APZ42_025987 (Multifunctional fusion protein) in Daphnia magna

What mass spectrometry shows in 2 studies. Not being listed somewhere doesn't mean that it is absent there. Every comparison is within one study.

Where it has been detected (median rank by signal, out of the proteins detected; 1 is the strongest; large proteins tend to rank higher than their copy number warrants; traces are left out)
whole body [#660 of 4400 (1 study)]
gut [#970 of 5000 (1 study)]
whole organism [#660 of 2300 (1 study)]